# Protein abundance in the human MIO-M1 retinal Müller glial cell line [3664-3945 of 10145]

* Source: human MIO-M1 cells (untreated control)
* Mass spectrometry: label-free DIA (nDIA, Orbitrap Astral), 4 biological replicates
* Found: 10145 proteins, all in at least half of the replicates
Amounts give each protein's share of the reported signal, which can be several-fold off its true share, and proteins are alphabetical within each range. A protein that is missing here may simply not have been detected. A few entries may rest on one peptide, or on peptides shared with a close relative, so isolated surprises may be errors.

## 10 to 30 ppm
* Phosphatidylserine lipase ABHD16A (ABHD16A) [O95870]
* Short/branched chain specific acyl-CoA dehydrogenase, mitochondrial (ACADSB) [P45954]
* Acyl-CoA-binding domain-containing protein 5 (ACBD5) [Q5T8D3]
* Beta-adducin (ADD2) [P35612]
* 1-acyl-sn-glycerol-3-phosphate acyltransferase alpha (AGPAT1) [Q99943]
* 1-acyl-sn-glycerol-3-phosphate acyltransferase epsilon (AGPAT5) [Q9NUQ2]
* RAC-beta serine/threonine-protein kinase (AKT2) [P31751]
* Aldehyde dehydrogenase family 3 member B1 (ALDH3B1) [P43353]
* Chitobiosyldiphosphodolichol beta-mannosyltransferase (ALG1) [Q9BT22]
* Ankyrin-2 (ANK2) [Q01484]
* Serine/threonine-protein kinase A-Raf (ARAF) [P10398]
* Rho GTPase-activating protein 29 (ARHGAP29) [Q52LW3]
* Rho guanine nucleotide exchange factor 40 (ARHGEF40) [Q8TER5]
* E3 ubiquitin-protein ligase ARIH1 (ARIH1) [Q9Y4X5]
* Set1/Ash2 histone methyltransferase complex subunit ASH2 (ASH2L) [Q9UBL3]
* ATPase family AAA domain-containing protein 2 (ATAD2) [Q6PL18]
* Copper-transporting ATPase 1 (ATP7A) [Q04656]
* Transcriptional regulator ATRX (ATRX) [P46100]
* Beta-1,4-galactosyltransferase 1 (B4GALT1) [P15291]
* Beta-1,4-galactosyltransferase 7 (B4GALT7) [Q9UBV7]
* Dehydrogenase/reductase SDR family member 6 (BDH2) [Q9BUT1]
* Biglycan (BGN) [P21810]
* BCL2/adenovirus E1B 19 kDa protein-interacting protein 2 (BNIP2) [Q12982]
* Integrator complex assembly factor BRAT1 (BRAT1) [Q6PJG6]
* Lys-63-specific deubiquitinase BRCC36 (BRCC3) [P46736]
* Bromodomain and WD repeat-containing protein 3 (BRWD3) [Q6RI45]
* Uncharacterized protein C1orf122 (C1orf122) [Q6ZSJ8]
* UPF0489 protein C5orf22 (C5orf22) [Q49AR2]
* Voltage-dependent calcium channel subunit alpha-2/delta-2 (CACNA2D2) [Q9NY47]
* Chromobox protein homolog 8 (CBX8) [Q9HC52]
* Coiled-coil and C2 domain-containing protein 1A (CC2D1A) [Q6P1N0]
* Coiled-coil and C2 domain-containing protein 1B (CC2D1B) [Q5T0F9]
* Protein Daple (CCDC88C) [Q9P219]
* Coiled-coil domain-containing protein 9 (CCDC9) [Q9Y3X0]
* Cyclin-K (CCNK) [O75909]
* Copper chaperone for superoxide dismutase (CCS) [O14618]
* CD320 antigen (CD320) [Q9NPF0]
* Lymphocyte function-associated antigen 3 (CD58) [P19256]
* Cyclin-dependent kinase 18 (CDK18) [Q07002]
* Cell migration-inducing and hyaluronan-binding protein (CEMIP) [Q8WUJ3]
* Chitinase domain-containing protein 1 (CHID1) [Q9BWS9]
* Charged multivesicular body protein 1b (CHMP1B) [Q7LBR1]
* Chromosome transmission fidelity protein 18 homolog (CHTF18) [Q8WVB6]
* Inhibitor of nuclear factor kappa-B kinase subunit alpha (CHUK) [O15111]
* Cytosolic iron-sulfur assembly component 2A (CIAO2A) [Q9H5X1]
* CDGSH iron-sulfur domain-containing protein 1 (CISD1) [Q9NZ45]
* Citron Rho-interacting kinase (CIT) [O14578]
* Ceroid-lipofuscinosis neuronal protein 6 (CLN6) [Q9NWW5]
* Protein CMSS1 (CMSS1) [Q9BQ75]
* Cap-specific mRNA (nucleoside-2'-O-)-methyltransferase 1 (CMTR1) [Q8N1G2]
* Conserved oligomeric Golgi complex subunit 7 (COG7) [P83436]
* Coilin (COIL) [P38432]
* Collagen alpha-1(XIV) chain (COL14A1) [Q05707]
* Carnitine O-palmitoyltransferase 2, mitochondrial (CPT2) [P23786]
* Crooked neck-like protein 1 (CRNKL1) [Q9BZJ0]
* Cystatin-C (CST3) [P01034]
* Spliceosome-associated protein CWC15 homolog (CWC15) [Q9P013]
* Uncharacterized protein CXorf38 (CXorf38) [Q8TB03]
* Death-associated protein kinase 3 (DAPK3) [O43293]
* DCN1-like protein 4 (DCUN1D4) [Q92564]
* ATP-dependent RNA helicase DDX24 (DDX24) [Q9GZR7]
* Putative DENN domain-containing protein 10 B (DENND10P1) [Q6NSW5]
* Decreased expression in renal and prostate cancer protein (DERPC) [P0CG12]
* Pre-mRNA-splicing factor ATP-dependent RNA helicase DHX16 (DHX16) [O60231]
* Death-inducer obliterator 1 (DIDO1) [Q9BTC0]
* Disco-interacting protein 2 homolog A (DIP2A) [Q14689]
* DNA methyltransferase 1-associated protein 1 (DMAP1) [Q9NPF5]
* Dystrophin (DMD) [P11532]
* Dynamin-1 (DNM1) [Q05193]
* Dysferlin (DYSF) [O75923]
* Nondiscriminating glutamyl-tRNA synthetase EARS2, mitochondrial (EARS2) [Q5JPH6]
* EH domain-binding protein 1-like protein 1 (EHBP1L1) [Q8N3D4]
* Eukaryotic translation initiation factor 1A, X-chromosomal (EIF1AX) [P47813]
* eIF-2-alpha kinase GCN2 (EIF2AK4) [Q9P2K8]
* Engulfment and cell motility protein 2 (ELMO2) [Q96JJ3]
* Ectopic P granules protein 5 homolog (EPG5) [Q9HCE0]
* Endoplasmic reticulum-Golgi intermediate compartment protein 2 (ERGIC2) [Q96RQ1]
* ERI1 exoribonuclease 3 (ERI3) [O43414]
* Endoplasmic reticulum lectin 1 (ERLEC1) [Q96DZ1]
* ESF1 homolog (ESF1) [Q9H501]
* Exosome complex component CSL4 (EXOSC1) [Q9Y3B2]
* L-fucose kinase (FCSK) [Q8N0W3]
* FAD-dependent oxidoreductase domain-containing protein 1 (FOXRED1) [Q96CU9]
* Protein furry homolog-like (FRYL) [O94915]
* Glucose-induced degradation protein 8 homolog (GID8) [Q9NWU2]
* ARF GTPase-activating protein GIT2 (GIT2) [Q14161]
* mRNA export factor GLE1 (GLE1) [Q53GS7]
* Glucosamine-6-phosphate deaminase 2 (GNPDA2) [Q8TDQ7]
* Golgi phosphoprotein 3-like (GOLPH3L) [Q9H4A5]
* Golgi SNAP receptor complex member 1 (GOSR1) [O95249]
* Glypican-6 (GPC6) [Q9Y625]
* Golgi pH regulator A (GPR89A/GPR89B) [B7ZAQ6]
* General transcription factor IIE subunit 1 (GTF2E1) [P29083]
* Transcription initiation factor IIE subunit beta (GTF2E2) [P29084]
* General transcription factor 3C polypeptide 1 (GTF3C1) [Q12789]
* General transcription factor 3C polypeptide 2 (GTF3C2) [Q8WUA4]
* Holocytochrome c-type synthase (HCCS) [P53701]
* Haloacid dehalogenase-like hydrolase domain-containing 5 (HDHD5) [Q9BXW7]
* E3 ubiquitin-protein ligase HECTD3 (HECTD3) [Q5T447]
* Protein Hikeshi (HIKESHI) [Q53FT3]
* Adenosine 5'-monophosphoramidase HINT3 (HINT3) [Q9NQE9]
* 17S U2 SnRNP complex component HTATSF1 (HTATSF1) [O43719]
* Protein-S-isoprenylcysteine O-methyltransferase (ICMT) [O60725]
* Antiviral innate immune response effector IFIT1 (IFIT1) [P09914]
* Immunoglobulin superfamily member 8 (IGSF8) [Q969P0]
* Inhibitor of nuclear factor kappa-B kinase subunit beta (IKBKB) [O14920]
* Integrator complex subunit 13 (INTS13) [Q9NVM9]
* Integrator complex subunit 7 (INTS7) [Q9NVH2]
* Interferon regulatory factor 3 (IRF3) [Q14653]
* Inositol-tetrakisphosphate 1-kinase (ITPK1) [Q13572]
* Bifunctional arginine demethylase and lysyl-hydroxylase JMJD6 (JMJD6) [Q6NYC1]
* Lysine-specific demethylase 3B (KDM3B) [Q7LBC6]
* KH domain-containing, RNA-binding, signal transduction-associated protein 3 (KHDRBS3) [O75525]
* Kinesin-like protein KIF14 (KIF14) [Q15058]
* Kinesin-like protein KIF1C (KIF1C) [O43896]
* Kin of IRRE-like protein 1 (KIRREL1) [Q96J84]
* Protein KRI1 homolog (KRI1) [Q8N9T8]
* Trans-3-hydroxy-L-proline dehydratase (L3HYPDH) [Q96EM0]
* RNA polymerase-associated protein LEO1 (LEO1) [Q8WVC0]
* Lethal(2) giant larvae protein homolog 1 (LLGL1) [Q15334]
* Leiomodin-1 (LMOD1) [P29536]
* Lipopolysaccharide-responsive and beige-like anchor protein (LRBA) [P50851]
* E3 ubiquitin-protein ligase listerin (LTN1) [O94822]
* Lumican (LUM) [P51884]
* Mitotic spindle assembly checkpoint protein MAD1 (MAD1L1) [Q9Y6D9]
* Melanoma-associated antigen D1 (MAGED1) [Q9Y5V3]
* Endoplasmic reticulum mannosyl-oligosaccharide 1,2-alpha-mannosidase (MAN1B1) [Q9UKM7]
* Mitogen-activated protein kinase kinase kinase 20 (MAP3K20) [Q9NYL2]
* Mitogen-activated protein kinase 15 (MAPK15) [Q8TD08]
* E3 ubiquitin-protein ligase MARCHF5 (MARCHF5) [Q9NX47]
* Serine/threonine-protein kinase MARK2 (MARK2) [Q7KZI7]
* Methyl-CpG-binding domain protein 3 (MBD3) [O95983]
* Mini-chromosome maintenance complex-binding protein (MCMBP) [Q9BTE3]
* Mucolipin-1 (MCOLN1) [Q9GZU1]
* Mediator of RNA polymerase II transcription subunit 12 (MED12) [Q93074]
* Mediator of RNA polymerase II transcription subunit 15 (MED15) [Q96RN5]
* Mediator of RNA polymerase II transcription subunit 23 (MED23) [Q9ULK4]
* Myocyte-specific enhancer factor 2D (MEF2D) [Q14814]
* Microfibrillar-associated protein 1 (MFAP1) [P55081]
* Major facilitator superfamily domain-containing protein 10 (MFSD10) [Q14728]
* [F-actin]-monooxygenase MICAL3 (MICAL3) [Q7RTP6]
* E3 ubiquitin-protein ligase makorin-2 (MKRN2) [Q9H000]
* Myeloid leukemia factor 2 (MLF2) [Q15773]
* DNA mismatch repair protein Mlh1 (MLH1) [P40692]
* Mixed lineage kinase domain-like protein (MLKL) [Q8NB16]
* Malonyl-CoA decarboxylase, mitochondrial (MLYCD) [O95822]
* MOB-like protein phocein (MOB4) [Q9Y3A3]
* U3 small nucleolar ribonucleoprotein protein MPP10 (MPHOSPH10) [O00566]
* Myosin phosphatase Rho-interacting protein (MPRIP) [Q6WCQ1]
* Large ribosomal subunit protein uL23m (MRPL23) [Q16540]
* Large ribosomal subunit protein mL44 (MRPL44) [Q9H9J2]
* Large ribosomal subunit protein mL65 (MRPS30) [Q9NP92]
* Small ribosomal subunit protein mS33 (MRPS33) [Q9Y291]
* Methenyltetrahydrofolate synthase domain-containing protein (MTHFSD) [Q2M296]
* Phosphatidylinositol-3,5-bisphosphate 3-phosphatase MTMR6 (MTMR6) [Q9Y217]
* Poly(A) RNA polymerase, mitochondrial (MTPAP) [Q9NVV4]
* Unconventional myosin-Ig (MYO1G) [B0I1T2]
* NBAS subunit of NRZ tethering complex (NBAS) [A2RRP1]
* Nuclear cap-binding protein subunit 3 (NCBP3) [Q53F19]
* Nucleoporin NDC1 (NDC1) [Q9BTX1]
* Nuclear distribution protein nudE homolog 1 (NDE1) [Q9NXR1]
* NADH dehydrogenase [ubiquinone] 1 alpha subcomplex subunit 7 (NDUFA7) [O95182]
* NADH dehydrogenase [ubiquinone] iron-sulfur protein 6, mitochondrial (NDUFS6) [O75380]
* Neurofibromin (NF1) [P21359]
* NFATC2-interacting protein (NFATC2IP) [Q8NCF5]
* Nuclear factor 1 X-type (NFIX) [Q14938]
* Nuclear transcription factor Y subunit alpha (NFYA) [P23511]
* NLR family member X1 (NLRX1) [Q86UT6]
* NmrA-like family domain-containing protein 1 (NMRAL1) [Q9HBL8]
* Nucleolar protein 14 (NOP14) [P78316]
* 28S rRNA (cytosine-C(5))-methyltransferase (NSUN5) [Q96P11]
* Acyl-coenzyme A diphosphatase NUDT19 (NUDT19) [A8MXV4]
* Nucleoporin NUP42 (NUP42) [O15504]
* Nucleoporin p58/p45 (NUP58) [Q9BVL2]
* Origin recognition complex subunit 2 (ORC2) [Q13416]
* Oxysterol-binding protein-related protein 11 (OSBPL11) [Q9BXB4]
* Oxysterol-binding protein-related protein 5 (OSBPL5) [Q9H0X9]
* Esterase OVCA2 (OVCA2) [Q8WZ82]
* Poly(rC)-binding protein 3 (PCBP3) [P57721]
* Pre-mRNA cleavage complex 2 protein Pcf11 (PCF11) [O94913]
* PCNA-associated factor (PCLAF) [Q15004]
* Choline-phosphate cytidylyltransferase B (PCYT1B) [Q9Y5K3]
* Dual specificity calcium/calmodulin-dependent 3',5'-cyclic nucleotide phosphodiesterase 1A (PDE1A) [P54750]
* Geranylgeranyl transferase type-1 subunit beta (PGGT1B) [P53609]
* Pleckstrin homology domain-containing family M member 2 (PLEKHM2) [Q8IWE5]
* Pleckstrin homology domain-containing family O member 2 (PLEKHO2) [Q8TD55]
* Xaa-Arg dipeptidase (PM20D2) [Q8IYS1]
* DNA-directed RNA polymerase II subunit RPB11-b1 (POLR2J2) [Q9GZM3]
* Periphilin-1 (PPHLN1) [Q8NEY8]
* Peptidyl-prolyl cis-trans isomerase G (PPIG) [Q13427]
* Protein phosphatase 1A (PPM1A) [P35813]
* Proteasome assembly chaperone 3 (PSMG3) [Q9BT73]
* Small ribosomal subunit protein mS39 (PTCD3) [Q96EY7]
* Prostaglandin reductase 3 (PTGR3) [Q8N4Q0]
* Tyrosine-protein phosphatase non-receptor type 14 (PTPN14) [Q15678]
* Pumilio homolog 2 (PUM2) [Q8TB72]
* Pumilio homolog 3 (PUM3) [Q15397]
* Poliovirus receptor (PVR) [P15151]
* Sulfhydryl oxidase 2 (QSOX2) [Q6ZRP7]
* Ras-related protein Rab-6D (RAB6D) [Q53S08]
* Rab9 effector protein with kelch motifs (RABEPK) [Q7Z6M1]
* Ran-binding protein 6 (RANBP6) [O60518]
* Probable arginine--tRNA ligase, mitochondrial (RARS2) [Q5T160]
* Retinoblastoma-associated protein (RB1) [P06400]
* RNA-binding motif protein, X-linked 2 (RBMX2) [Q9Y388]
* Recombining binding protein suppressor of hairless (RBPJ) [Q06330]
* RCC1-like G exchanging factor-like protein (RCC1L) [Q96I51]
* REST corepressor 3 (RCOR3) [Q9P2K3]
* All-trans-retinol 13,14-reductase (RETSAT) [Q6NUM9]
* Rhomboid domain-containing protein 2 (RHBDD2) [Q6NTF9]
* Chaperone Ric-8B (RIC8B) [Q9NVN3]
* RILP-like protein 1 (RILPL1) [Q5EBL4]
* Ribosome production factor 1 (RPF1) [Q9H9Y2]
* Ribose-5-phosphate isomerase (RPIA) [P49247]
* Ribonuclease P protein subunit p38 (RPP38) [P78345]
* Regulatory-associated protein of mTOR (RPTOR) [Q8N122]
* Remodeling and spacing factor 1 (RSF1) [Q96T23]
* Replication termination factor 2 (RTF2) [Q9BY42]
* Retrotransposon Gag-like protein 8A (RTL8A) [Q9BWD3]
* RUN and FYVE domain-containing protein 2 (RUFY2) [Q8WXA3]
* Sterile alpha motif domain-containing protein 9 (SAMD9) [Q5K651]
* Stromal cell-derived factor 2 (SDF2) [Q99470]
* Succinate dehydrogenase cytochrome b560 subunit, mitochondrial (SDHC) [Q99643]
* Serine dehydratase-like (SDSL) [Q96GA7]
* Selenoprotein F (SELENOF) [O60613]
* Ethanolaminephosphotransferase 1 (SELENOI) [Q9C0D9]
* N-sulphoglucosamine sulphohydrolase (SGSH) [P51688]
* Shootin-1 (SHTN1) [A0MZ66]
* Solute carrier family 12 member 9 (SLC12A9) [Q9BXP2]
* Proton-coupled zinc antiporter SLC30A1 (SLC30A1) [Q9Y6M5]
* Solute carrier family 67 member A1 (SLC67A1) [Q96BI1]
* SWI/SNF-related matrix-associated actin-dependent regulator of chromatin subfamily D member 2 (SMARCD2) [Q92925]
* Sorting nexin-29 (SNX29) [Q8TEQ0]
* Sperm-associated antigen 1 (SPAG1) [Q07617]
* Cytospin-B (SPECC1) [Q5M775]
* Spindlin-1 (SPIN1) [Q9Y657]
* Splicing regulatory glutamine/lysine-rich protein 1 (SREK1) [Q8WXA9]
* Serine racemase (SRR) [Q9GZT4]
* Synaptojanin-2 (SYNJ2) [O15056]
* Phosphatidate cytidylyltransferase, mitochondrial (TAMM41) [Q96BW9]
* Transport and Golgi organization protein 2 homolog (TANGO2) [Q6ICL3]
* Tubulin-specific chaperone C (TBCC) [Q15814]
* TATA box-binding protein-like 1 (TBPL1) [P62380]
* Transcription elongation factor A protein-like 3 (TCEAL3) [Q969E4]
* Tuftelin-interacting protein 11 (TFIP11) [Q9UBB9]
* Mitochondrial import inner membrane translocase subunit Tim23 (TIMM23) [O14925]
* Mitochondrial import inner membrane translocase subunit Tim8 A (TIMM8A) [O60220]
* Mitochondrial import inner membrane translocase subunit Tim8 B (TIMM8B) [Q9Y5J9]
* Bax inhibitor 1 (TMBIM6) [P55061]
* TATA element modulatory factor (TMF1) [P82094]
* Apoptosis-stimulating of p53 protein 2 (TP53BP2) [Q13625]
* Quinone oxidoreductase PIG3 (TP53I3) [Q53FA7]
* TNF receptor-associated factor 2 (TRAF2) [Q12933]
* TNF receptor-associated factor 6 (TRAF6) [Q9Y4K3]
* tRNA (guanine(27)-N(2))-dimethyltransferase (TRMT1L) [Q7Z2T5]
* Transformation/transcription domain-associated protein (TRRAP) [Q9Y4A5]
* Pseudouridylate synthase TRUB1 (TRUB1) [Q8WWH5]
* TSC22 domain family protein 1 (TSC22D1) [Q15714]
* Tetratricopeptide repeat protein 27 (TTC27) [Q6P3X3]
* Dual specificity protein kinase TTK (TTK) [P33981]
* Ubiquitin-conjugating enzyme E2 E1 (UBE2E1) [P51965]
* Ubiquitin-conjugating enzyme E2 J1 (UBE2J1) [Q9Y385]
* Ufm1-specific protease 2 (UFSP2) [Q9NUQ7]
* E3 ubiquitin-protein ligase UHRF1 (UHRF1) [Q96T88]
* Uridine phosphorylase 1 (UPP1) [Q16831]
* Ubiquitin carboxyl-terminal hydrolase 19 (USP19) [O94966]
* Something about silencing protein 10 (UTP3) [Q9NQZ2]
* Protein UXT (UXT) [Q9UBK9]
* Spermatogenesis-defective protein 39 homolog (VIPAS39) [Q9H9C1]
* Vacuolar protein sorting-associated protein 33A (VPS33A) [Q96AX1]
* Vacuolar protein sorting-associated protein 51 homolog (VPS51) [Q9UID3]
* von Willebrand factor A domain-containing protein 8 (VWA8) [A3KMH1]
* WASH complex subunit 4 (WASHC4) [Q2M389]
* WD repeat-containing protein 44 (WDR44) [Q5JSH3]
* WD repeat-containing protein 70 (WDR70) [Q9NW82]
* WD repeat-containing protein 91 (WDR91) [A4D1P6]
* WAS/WASL-interacting protein family member 2 (WIPF2) [Q8TF74]
* WD repeat domain phosphoinositide-interacting protein 2 (WIPI2) [Q9Y4P8]
* 3'-5' RNA helicase YTHDC2 (YTHDC2) [Q9H6S0]
* Zinc finger C2HC domain-containing protein 1A (ZC2HC1A) [Q96GY0]
* Zinc finger CCCH domain-containing protein 7B (ZC3H7B) [Q9UGR2]
* Zinc finger protein 140 (ZNF140) [P52738]